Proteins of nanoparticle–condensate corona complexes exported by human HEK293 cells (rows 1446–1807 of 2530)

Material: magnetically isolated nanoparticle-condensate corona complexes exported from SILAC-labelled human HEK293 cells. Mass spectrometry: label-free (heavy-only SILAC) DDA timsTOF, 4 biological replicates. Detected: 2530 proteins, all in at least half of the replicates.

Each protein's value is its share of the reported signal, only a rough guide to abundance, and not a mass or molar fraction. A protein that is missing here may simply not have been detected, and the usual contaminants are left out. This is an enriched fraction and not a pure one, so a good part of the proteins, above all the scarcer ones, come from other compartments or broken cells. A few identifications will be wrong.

gene,protein,share (ppm)
SFXN4,Sideroflexin-4,60
NUP98,Nuclear pore complex protein Nup98-Nup96,60
BRD2,Bromodomain-containing protein 2,60
RAB10,Ras-related protein Rab-10,60
VPS26A,Vacuolar protein sorting-associated protein 26A,60
DCAKD,Dephospho-CoA kinase domain-containing protein,60
GIGYF2,GRB10-interacting GYF protein 2,60
MMGT1,ER membrane protein complex subunit 5,60
TOP2B,DNA topoisomerase 2-beta,59
RPA1,Replication protein A 70 kDa DNA-binding subunit,59
ATL2,Atlastin-2,59
RAD50,DNA repair protein RAD50,59
LIG3,DNA ligase 3,59
UPF1,Regulator of nonsense transcripts 1,59
NDUFB10,NADH dehydrogenase [ubiquinone] 1 beta subcomplex subunit 10,59
SLC1A4,Neutral amino acid transporter A,59
UFSP2,Ufm1-specific protease 2,59
ISOC1,Isochorismatase domain-containing protein 1,59
RIF1,Telomere-associated protein RIF1,58
PHIP,PH-interacting protein,58
BMP3,Bone morphogenetic protein 3,58
CHCHD2P9/CHCHD2,"Putative coiled-coil-helix-coiled-coil-helix domain-containing protein CHCHD2P9, mitochondrial",58
NDC1,Nucleoporin NDC1,58
GADD45GIP1,Large ribosomal subunit protein mL64,58
STK26/STK24,Serine/threonine-protein kinase 26,58
PSMC6,26S proteasome regulatory subunit 10B,58
SMARCA1,SWI/SNF-related matrix-associated actin-dependent regulator of chromatin subfamily A member 1,58
NOLC1,Nucleolar and coiled-body phosphoprotein 1,58
MCM6,DNA replication licensing factor MCM6,58
PTDSS1,Phosphatidylserine synthase 1,58
USO1,General vesicular transport factor p115,58
GSTP1,Glutathione S-transferase P,57
DDX27,Probable ATP-dependent RNA helicase DDX27,57
TOR1A,Torsin-1A,57
EIF3H,Eukaryotic translation initiation factor 3 subunit H,57
THOC2,THO complex subunit 2,57
PFKM,"ATP-dependent 6-phosphofructokinase, muscle type",56
NCAPD2,Condensin complex subunit 1,56
STIM1,Stromal interaction molecule 1,56
SMARCA4,SWI/SNF-related matrix-associated actin-dependent regulator of chromatin subfamily A member 4,56
PPP1CC,Serine/threonine-protein phosphatase PP1-gamma catalytic subunit,56
SF3B5,Splicing factor 3B subunit 5,56
RAB31/RAB22A,Ras-related protein Rab-31,56
KCTD12,BTB/POZ domain-containing protein KCTD12,56
GBA1,Lysosomal acid glucosylceramidase,56
PSMD4,26S proteasome non-ATPase regulatory subunit 4,56
BPTF,Nucleosome-remodeling factor subunit BPTF,56
YME1L1,ATP-dependent zinc metalloprotease YME1L1,56
LSM12,Protein LSM12,55
PI4KA,Phosphatidylinositol 4-kinase alpha,55
PSMA7/PSMA8,Proteasome subunit alpha type-7,55
TIMMDC1,"Complex I assembly factor TIMMDC1, mitochondrial",55
KRR1,KRR1 small subunit processome component homolog,55
RAB32,Ras-related protein Rab-32,55
CORO7/PAM16,Coronin-7,55
NDUFA10,"NADH dehydrogenase [ubiquinone] 1 alpha subcomplex subunit 10, mitochondrial",55
NASP,Nuclear autoantigenic sperm protein,55
TMEM33,Transmembrane protein 33,55
CSNK2A2,Casein kinase II subunit alpha',55
HARS1,"Histidine--tRNA ligase, cytoplasmic",54
RABGAP1,Rab GTPase-activating protein 1,54
PPP1R12A,Protein phosphatase 1 regulatory subunit 12A,54
TPT1,Translationally-controlled tumor protein,54
HDAC2,Histone deacetylase 2,54
TTC13,Tetratricopeptide repeat protein 13,54
ALG5,dolichyl-phosphate beta-glucosyltransferase,54
MMUT,"Methylmalonyl-CoA mutase, mitochondrial",54
PNPT1,"Polyribonucleotide nucleotidyltransferase 1, mitochondrial",54
COPS3,COP9 signalosome complex subunit 3,54
SAE1,SUMO-activating enzyme subunit 1,54
PDHX,"Pyruvate dehydrogenase protein X component, mitochondrial",54
LTA4H,Leukotriene A-4 hydrolase,54
DDX42,ATP-dependent RNA helicase DDX42,54
LTV1,Protein LTV1 homolog,54
NPLOC4,Nuclear protein localization protein 4 homolog,53
TIMM13,Mitochondrial import inner membrane translocase subunit Tim13,53
HIBCH,"3-hydroxyisobutyryl-CoA hydrolase, mitochondrial",53
GNG2,Guanine nucleotide-binding protein G(I)/G(S)/G(O) subunit gamma-2,53
OGDH,2-oxoglutarate dehydrogenase complex component E1,53
SLC25A12,"Electrogenic aspartate/glutamate antiporter SLC25A12, mitochondrial",53
ACSL4,Long-chain-fatty-acid--CoA ligase 4,53
IGSF3,Immunoglobulin superfamily member 3,53
GLRX3,Glutaredoxin-3,53
AHCTF1,Protein ELYS,53
PWP2,Periodic tryptophan protein 2 homolog,53
PDS5A,Sister chromatid cohesion protein PDS5 homolog A,53
HEATR1,HEAT repeat-containing protein 1,53
CACNA2D1,Voltage-dependent calcium channel subunit alpha-2/delta-1,53
EBP,"3-beta-hydroxysteroid-Delta(8),Delta(7)-isomerase",52
SNX2,Sorting nexin-2,52
SYNGR2,Synaptogyrin-2,52
EIF1/EIF1B,Eukaryotic translation initiation factor 1,52
ITPR3,"Inositol 1,4,5-trisphosphate-gated calcium channel ITPR3",52
KIF2A,Kinesin-like protein KIF2A,52
SLC35A4,SLC35A4 upstream open reading frame protein,52
BRI3BP,BRI3-binding protein,52
RECQL,ATP-dependent DNA helicase Q1,52
AURKB,Aurora kinase B,52
GDPD1,Lysophospholipase D GDPD1,52
PPA2,"Inorganic pyrophosphatase 2, mitochondrial",52
OSBPL8,Oxysterol-binding protein-related protein 8,52
SFT2D3,Vesicle transport protein SFT2C,52
MPDU1,Mannose-P-dolichol utilization defect 1 protein,51
CHMP6,Charged multivesicular body protein 6,51
GOLGB1,Golgin subfamily B member 1,51
LNPK,Endoplasmic reticulum junction formation protein lunapark,51
MRPS28,Small ribosomal subunit protein bS1m,51
NUP54,Nucleoporin p54,51
EML4,Echinoderm microtubule-associated protein-like 4,51
SRP14,Signal recognition particle 14 kDa protein,51
ANKLE2,Ankyrin repeat and LEM domain-containing protein 2,51
RAB3GAP1,Rab3 GTPase-activating protein catalytic subunit,51
NMT1,Glycylpeptide N-tetradecanoyltransferase 1,51
MAIP1,"m-AAA protease-interacting protein 1, mitochondrial",50
RAVER1,Ribonucleoprotein PTB-binding 1,50
SGTA,Small glutamine-rich tetratricopeptide repeat-containing protein alpha,50
STRN,Striatin,50
VPS35,Vacuolar protein sorting-associated protein 35,50
MRPS16,Small ribosomal subunit protein bS16m,50
EMC8,ER membrane protein complex subunit 8,50
PIGT,GPI-anchor transamidase component PIGT,50
ERAL1,"GTPase Era, mitochondrial",50
UBE2G2,Ubiquitin-conjugating enzyme E2 G2,50
AKAP13,A-kinase anchor protein 13,50
ERBIN,Erbin,50
MTX1,Metaxin-1,50
APRT,Adenine phosphoribosyltransferase,50
AP1G1,AP-1 complex subunit gamma-1,50
PTPRF/PTPRD,Receptor-type tyrosine-protein phosphatase F,50
CEBPZ,CCAAT/enhancer-binding protein zeta,50
RAE1,mRNA export factor RAE1,50
PAK4,Serine/threonine-protein kinase PAK 4,50
NDUFAB1,"Acyl carrier protein, mitochondrial",50
GFPT1,Glutamine--fructose-6-phosphate aminotransferase [isomerizing] 1,49
PKN2,Serine/threonine-protein kinase N2,49
UHRF1,E3 ubiquitin-protein ligase UHRF1,49
EIF4G3,Eukaryotic translation initiation factor 4 gamma 3,49
APOE,Apolipoprotein E,49
CYRIB,CYFIP-related Rac1 interactor B,49
NFS1,Cysteine desulfurase,49
POGZ,Pogo transposable element with ZNF domain,49
AP1S2,AP-1 complex subunit sigma-2,49
ANP32E,Acidic leucine-rich nuclear phosphoprotein 32 family member E,49
TRIM25,E3 ubiquitin/ISG15 ligase TRIM25,49
PPM1G,Protein phosphatase 1G,49
RPL26L1,Ribosomal protein uL24-like,49
ALDH6A1,"Methylmalonate-semialdehyde/malonate-semialdehyde dehydrogenase [acylating], mitochondrial",49
MAPRE1,Microtubule-associated protein RP/EB family member 1,49
NOB1,RNA-binding protein NOB1,48
SYPL1,Synaptophysin-like protein 1,48
CAPN1,Calpain-1 catalytic subunit,48
TMTC3,Protein O-mannosyl-transferase TMTC3,48
RHOT2,Mitochondrial Rho GTPase 2,48
TXNL1,Thioredoxin-like protein 1,48
SORT1,Sortilin,48
WDR46,WD repeat-containing protein 46,48
LYN,Tyrosine-protein kinase Lyn,48
TOX4/TOX3,TOX high mobility group box family member 4,48
HACL1,2-hydroxyacyl-CoA lyase 1,47
COX11,"Cytochrome c oxidase assembly protein COX11, mitochondrial",47
TSG101,Tumor susceptibility gene 101 protein,47
SMARCE1,SWI/SNF-related matrix-associated actin-dependent regulator of chromatin subfamily E member 1,47
NDUFA6,NADH dehydrogenase [ubiquinone] 1 alpha subcomplex subunit 6,47
MEPCE,7SK snRNA methylphosphate capping enzyme,47
NCBP1,Nuclear cap-binding protein subunit 1,47
TOR1AIP2,Torsin-1A-interacting protein 2,47
SRSF4,Serine/arginine-rich splicing factor 4,47
STX4,Syntaxin-4,47
EIF4E,Eukaryotic translation initiation factor 4E,47
CYFIP1,Cytoplasmic FMR1-interacting protein 1,47
PRC1,Protein regulator of cytokinesis 1,47
DDX52,Probable ATP-dependent RNA helicase DDX52,47
IFI16,Gamma-interferon-inducible protein 16,47
STK39,STE20/SPS1-related proline-alanine-rich protein kinase,47
MRPS30,Large ribosomal subunit protein mL65,46
TMED1,Transmembrane emp24 domain-containing protein 1,46
CAPZA2,F-actin-capping protein subunit alpha-2,46
SARNP,SAP domain-containing ribonucleoprotein,46
LENG8,Leukocyte receptor cluster member 8,46
TIMM17B,Mitochondrial import inner membrane translocase subunit Tim17-B,46
MSN,Moesin,46
FARSB,Phenylalanine--tRNA ligase beta subunit,46
DNAAF5,Dynein axonemal assembly factor 5,46
NOC2L,Nucleolar complex protein 2 homolog,46
NOSIP,Nitric oxide synthase-interacting protein,46
HADH,"Hydroxyacyl-coenzyme A dehydrogenase, mitochondrial",46
OPA1,"Dynamin-like GTPase OPA1, mitochondrial",46
TFIP11,Tuftelin-interacting protein 11,46
ECSIT,"Evolutionarily conserved signaling intermediate in Toll pathway, mitochondrial",46
GMPS,GMP synthase [glutamine-hydrolyzing],46
VRK1,Serine/threonine-protein kinase VRK1,46
AHCYL1/AHCYL2,S-adenosylhomocysteine hydrolase-like protein 1,46
NCKAP1,Nck-associated protein 1,46
PSMD12,26S proteasome non-ATPase regulatory subunit 12,46
MRPL2,Large ribosomal subunit protein uL2m,46
CHD1,Chromodomain-helicase-DNA-binding protein 1,46
ACOT7,Cytosolic acyl coenzyme A thioester hydrolase,46
PDS5B,Sister chromatid cohesion protein PDS5 homolog B,45
SOAT1,Sterol O-acyltransferase 1,45
ZNF598,E3 ubiquitin-protein ligase ZNF598,45
PDCD5,Programmed cell death protein 5,45
TYMS,Thymidylate synthase,45
YTHDF2,YTH domain-containing family protein 2,45
CCDC9,Coiled-coil domain-containing protein 9,45
DNAJC10,DnaJ homolog subfamily C member 10,45
GEMIN4,Gem-associated protein 4,45
DHCR24,Delta(24)-sterol reductase,45
GTF3C1,General transcription factor 3C polypeptide 1,45
DCXR,L-xylulose reductase,45
SMARCD2,SWI/SNF-related matrix-associated actin-dependent regulator of chromatin subfamily D member 2,45
MRPS35,Small ribosomal subunit protein mS35,45
MTFP1,Mitochondrial fission process protein 1,44
DHODH,"Dihydroorotate dehydrogenase (quinone), mitochondrial",44
RETREG3,Reticulophagy regulator 3,44
SLC27A4,Long-chain fatty acid transport protein 4,44
FCF1,rRNA-processing protein FCF1 homolog,44
NUCB1,Nucleobindin-1,44
ACSL1,Long-chain-fatty-acid--CoA ligase 1,44
MRPS7,Small ribosomal subunit protein uS7m,44
EHMT1,Histone-lysine N-methyltransferase EHMT1,44
TNFRSF10B,Tumor necrosis factor receptor superfamily member 10B,44
KAT7,Histone acetyltransferase KAT7,44
CAVIN1,Caveolae-associated protein 1,44
EXOSC10,Exosome complex component 10,44
TMEM106B,Transmembrane protein 106B,44
NKRF,NF-kappa-B-repressing factor,43
AASS,"Alpha-aminoadipic semialdehyde synthase, mitochondrial",43
UCHL5,Ubiquitin carboxyl-terminal hydrolase isozyme L5,43
ERCC2,General transcription and DNA repair factor IIH helicase subunit XPD,43
ACOT8,Acyl-coenzyme A thioesterase 8,43
PDE12,"2',5'-phosphodiesterase 12",43
PLEC,Plectin,43
WDR18,WD repeat-containing protein 18,43
NSUN2,RNA cytosine C(5)-methyltransferase NSUN2,43
BCKDHA,"2-oxoisovalerate dehydrogenase subunit alpha, mitochondrial",43
DNAJC9,DnaJ homolog subfamily C member 9,43
TBRG4,FAST kinase domain-containing protein 4,43
CLPX,"ATP-dependent clpX-like chaperone, mitochondrial",43
DPM3,Dolichol-phosphate mannosyltransferase subunit 3,43
ACAA1,"3-ketoacyl-CoA thiolase, peroxisomal",43
GATA6/GATA4,Transcription factor GATA-6,43
MSH2,DNA mismatch repair protein Msh2,43
HAX1,HCLS1-associated protein X-1,43
NME3,Nucleoside diphosphate kinase 3,43
CHORDC1,Cysteine and histidine-rich domain-containing protein 1,43
MICU1,"Calcium uptake protein 1, mitochondrial",42
PBK,Lymphokine-activated killer T-cell-originated protein kinase,42
IGF1R,Insulin-like growth factor 1 receptor,42
YARS1,"Tyrosine--tRNA ligase, cytoplasmic",42
ABCB7,"Iron-sulfur clusters transporter ABCB7, mitochondrial",42
USP10,Ubiquitin carboxyl-terminal hydrolase 10,42
TIAL1/TIA1,Nucleolysin TIAR,42
PCF11,Pre-mRNA cleavage complex 2 protein Pcf11,42
CCDC51,Mitochondrial potassium channel,42
DVL2,Segment polarity protein dishevelled homolog DVL-2,42
MRPS34,Small ribosomal subunit protein mS34,42
HUWE1,E3 ubiquitin-protein ligase HUWE1,42
GLYR1,Cytokine-like nuclear factor N-PAC,42
PLAA,Phospholipase A-2-activating protein,42
RFC5,Replication factor C subunit 5,42
LANCL2,LanC-like protein 2,42
SERPINE2,Glia-derived nexin,42
NUP62,Nuclear pore glycoprotein p62,42
ZW10,Centromere/kinetochore protein zw10 homolog,42
MRPL50,Large ribosomal subunit protein mL50,41
MRPS11,Small ribosomal subunit protein uS11m,41
GPAA1,GPI-anchor transamidase component GPAA1,41
YWHAG,14-3-3 protein gamma,41
CBR1/CBR3,Carbonyl reductase [NADPH] 1,41
NECTIN2,Nectin-2,41
SQSTM1,Sequestosome-1,41
PCK2,"Phosphoenolpyruvate carboxykinase [GTP], mitochondrial",41
FARSA,Phenylalanine--tRNA ligase alpha subunit,41
BCS1L,Mitochondrial chaperone BCS1,41
MCU,"Calcium uniporter protein, mitochondrial",41
TEX10,Testis-expressed protein 10,41
PDXDC1,Pyridoxal-dependent decarboxylase domain-containing protein 1,41
AGRN,Agrin,41
SNX3,Sorting nexin-3,41
MPC2,Mitochondrial pyruvate carrier 2,41
MRPS23,Small ribosomal subunit protein mS23,40
PRPF4,U4/U6 small nuclear ribonucleoprotein Prp4,40
ANO6,Anoctamin-6,40
LNPEP,Leucyl-cystinyl aminopeptidase,40
HSD17B11,Estradiol 17-beta-dehydrogenase 11,40
AKAP8L,A-kinase anchor protein 8-like,40
SCAMP1,Secretory carrier-associated membrane protein 1,40
CPOX,"Oxygen-dependent coproporphyrinogen-III oxidase, mitochondrial",40
UTP4,U3 small nucleolar RNA-associated protein 4 homolog,40
MTPAP,"Poly(A) RNA polymerase, mitochondrial",40
AAAS,Aladin,40
PDCD4,Programmed cell death protein 4,40
PPOX,Protoporphyrinogen oxidase,40
KRI1,Protein KRI1 homolog,40
DYNLRB1/DYNLRB2,Dynein light chain roadblock-type 1,40
NOP14,Nucleolar protein 14,40
NCAPH,Condensin complex subunit 2,39
CDK9,Cyclin-dependent kinase 9,39
BCL2L13,Bcl-2-like protein 13,39
GCFC2,Intron Large complex component GCFC2,39
IK,Protein Red,39
ARMC6,Armadillo repeat-containing protein 6,39
GBF1,Golgi-specific brefeldin A-resistance guanine nucleotide exchange factor 1,38
TMEM65,Transmembrane protein 65,38
SLC30A5,Proton-coupled zinc antiporter SLC30A5,38
WNT5A,Protein Wnt-5a,38
HINT2,Adenosine 5'-monophosphoramidase HINT2,38
HNRNPLL,Heterogeneous nuclear ribonucleoprotein L-like,38
PSMA5,Proteasome subunit alpha type-5,38
PSMD6,26S proteasome non-ATPase regulatory subunit 6,38
AK4,"Adenylate kinase 4, mitochondrial",38
PTRH2,"Peptidyl-tRNA hydrolase 2, mitochondrial",38
GFM1,"Elongation factor G, mitochondrial",38
ORMDL3,ORM1-like protein 3,38
UMPS,Uridine 5'-monophosphate synthase,38
ACP2,Lysosomal acid phosphatase,38
COPZ1,Coatomer subunit zeta-1,38
GSPT1,Eukaryotic peptide chain release factor GTP-binding subunit ERF3A,37
SLC29A1,Equilibrative nucleoside transporter 1,37
PUS1,Pseudouridylate synthase 1 homolog,37
CDC27,Cell division cycle protein 27 homolog,37
GRN,Progranulin,37
NUP43,Nucleoporin Nup43,37
CRELD1,Protein disulfide isomerase CRELD1,37
UTRN,Utrophin,37
PSMA4,Proteasome subunit alpha type-4,37
TMOD3,Tropomodulin-3,37
UQCC1,Ubiquinol-cytochrome c reductase complex assembly factor 1,37
ARSA,Arylsulfatase A,37
CACTIN,Splicing factor Cactin,37
COPG2,Coatomer subunit gamma-2,37
MAK16,Protein MAK16 homolog,37
AHCY,Adenosylhomocysteinase,37
ADD3,Gamma-adducin,37
SAP30BP,SAP30-binding protein,37
CUL3,Cullin-3,37
ABHD16A,Phosphatidylserine lipase ABHD16A,37
PSPC1,Paraspeckle component 1,37
FSCN1,Fascin,37
EIF2AK2,"Interferon-induced, double-stranded RNA-activated protein kinase",37
GLO1,Lactoylglutathione lyase,37
APP,Amyloid-beta precursor protein,36
MPRIP,Myosin phosphatase Rho-interacting protein,36
OS9,Protein OS-9,36
LLGL1,Lethal(2) giant larvae protein homolog 1,36
SCML2,Sex comb on midleg-like protein 2,36
MGME1,Mitochondrial genome maintenance exonuclease 1,36
NUP214,Nuclear pore complex protein Nup214,36
STAT1,Signal transducer and activator of transcription 1-alpha/beta,36
B4GAT1,"Beta-1,4-glucuronyltransferase 1",36
RAB23,Ras-related protein Rab-23,36
SLC39A10,Zinc transporter ZIP10,36
ATP6V0A2,V-type proton ATPase 116 kDa subunit a 2,36
USP14,Ubiquitin carboxyl-terminal hydrolase 14,36
YIPF5,Protein YIPF5,36
PRKAA1,5'-AMP-activated protein kinase catalytic subunit alpha-1,36
DNAJC25/GNG10,DnaJ homolog subfamily C member 25,35
MIA2,Melanoma inhibitory activity protein 2,35
ADAM10,Disintegrin and metalloproteinase domain-containing protein 10,35
PPFIA1,Liprin-alpha-1,35
KIF11,Kinesin-like protein KIF11,35
TGFB1,Transforming growth factor beta-1 proprotein,35